Title: Ocln, Occludin in Mus musculus [Q61146]

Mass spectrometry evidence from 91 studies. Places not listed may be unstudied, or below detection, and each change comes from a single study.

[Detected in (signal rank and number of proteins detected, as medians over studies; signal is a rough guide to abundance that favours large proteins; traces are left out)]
- brain endothelial cells | no. 530 of 3100 (7 studies, 230 to 900)
- cerebral microvessels | no. 520 of 2300 (1 study)
- colon epithelium (Mus musculus with Citrobacter rodentium) | no. 1400 of 6300 (1 study)
- intestinal epithelial cells | no. 1500 of 7300 (1 study)
- small intestine | no. 1500 of 6000 (2 studies, 1300 to 1600)
- large intestine | no. 1600 of 7300 (1 study)
- lung | no. 1700 of 6000 (16 studies, middle half 960 to 2100)
- forebrain | no. 2000 of 7600 (1 study)
- small intestine epithelium | no. 1600 of 4200 (2 studies, 650 to 2500)
- intestinal crypts | no. 1600 of 4100 (1 study)
- pancreatic cancer organoids | no. 1800 of 5100 (1 study)
- intestine | no. 2400 of 7800 (2 studies, 2000 to 2800)
- circle of Willis | no. 2000 of 4000 (1 study)
- Paneth cells | no. 2200 of 4600 (1 study)
- colon epithelial cells | no. 2500 of 5800 (4 studies, 1600 to 3000)
- colon | no. 3100 of 8800 (3 studies, 2800 to 4800)
- cortical GFP-negative cells | no. 2300 of 4700 (1 study)
- intestinal organoids | no. 2400 of 4600 (3 studies, 1700 to 2800)
- Paneth cells (Mus musculus with Salmonella enterica) | no. 2400 of 4600 (1 study)
- stomach | no. 3200 of 7700 (2 studies, 2100 to 4400)
- pancreatic cancer cells | no. 3100 of 7100 (1 study)
- gastric epithelial cells | no. 2500 of 4400 (1 study)
- kidney | no. 3400 of 7100 (6 studies, 2200 to 4800)
- ileum | no. 3100 of 6100 (1 study)
- distal colon | no. 3200 of 6000 (1 study)
- LM3 cells | no. 3200 of 5800 (1 study)
- liver | no. 3500 of 6300 (18 studies, middle half 2600 to 3900)
- proximal colon | no. 3500 of 5900 (1 study)
- testis | no. 4200 of 8400 (3 studies, 2100 to 6100)
- mini-oocytes | no. 3700 of 6000 (1 study)
- lung tumor | no. 3600 of 5500 (1 study)
- brain | no. 4300 of 7900 (2 studies, 3000 to 5600)
- hippocampus | no. 4000 of 6700 (3 studies, 3400 to 5000)
- kidney tubules | no. 3800 of 6100 (2 studies, 3500 to 4100)
- small cell lung cancer cells | no. 3900 of 5700 (1 study)
- hepatocytes | no. 4300 of 6600 (3 studies, 1600 to 5100)
- astrocytes | no. 4300 of 6200 (1 study)
- pancreas | no. 4900 of 7900 (1 study)
- hypothalamus | no. 4700 of 7100 (2 studies, 4400 to 4900)

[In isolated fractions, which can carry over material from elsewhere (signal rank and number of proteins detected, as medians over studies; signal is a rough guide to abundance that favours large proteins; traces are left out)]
- brain microvessels, microvascular fragments | no. 350 of 9100 (1 study)
- lung, nuclear extract | no. 1700 of 7400 (1 study)

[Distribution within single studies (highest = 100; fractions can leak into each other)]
- lung 100, small intestine 44, large intestine 39, liver 32, down to brain 21
- fractions of 4T1 cells: motile vesicles 100, small extracellular vesicles 89, blebbisomes 37, large extracellular vesicles 28, down to 2800 g pellet 21

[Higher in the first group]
- EpCAM+ colonic epithelial cells sorted from distal colon of C57BL/6 mice; C. rodentium-attached vs non-attached cells, CRM12 infection at 6 dpi: 1.3× (n=3)
- pancreas of mice; cerulein-induced acute pancreatitis vs sham: 1.8× (n=6)

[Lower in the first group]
- secreted proteins in concentrated culture supernatant of mouse 9091 pancreatic cancer cells; trametinib plus nintedanib (3 days) vs untreated: 2.6× (n=3)
- secreted proteins in concentrated culture supernatant of mouse 9091 pancreatic cancer cells; trametinib plus nintedanib (7 days) vs untreated: 1.5× (n=3)
- livers of adult female mice after 24 h fasting; hepatocyte Tsc1 knockout with RagA GTP vs wild type: 1.5× (n=4)
- liver of mice; high-fat diet vs normal chow diet: 1.6× (n=8)
- lung tissue of mice; bleomycin vs saline, in Vcan heterozygous mice: 3.4× (n=3)
- lung of adult C57BL/6J mice; bleomycin (21 days) vs PBS, in wild type: 1.8× (n=3)

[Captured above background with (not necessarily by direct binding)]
- benzonase-treated chromatin immunoprecipitates from formaldehyde-crosslinked liver of C57BL/6N mice; BMAL1 pull-down vs IgG control, with benzonase: quantified only in BMAL1 (n=4)

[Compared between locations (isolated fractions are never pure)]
- extracellular vesicles from mouse 4T1 breast cancer cells; MoVes vs large EVs: 3× higher (n=3)
- Mus musculus; brain capillary fraction vs whole brain lysate: quantified only in brain capillaries (n=4)
- Mus musculus; isolated brain endothelial cells vs full brain tissue: 260× higher (n=4)
- Mus musculus; GFP-positive interneurons vs GFP-negative cells, both sham: quantified only in GFP- sham (n=6)
- Mus musculus nuclear extract; lung vs liver, ZT7: 3.5× higher (n=3)
- Mus musculus nuclear extract; lung vs liver, ZT10: 3.4× higher (n=3)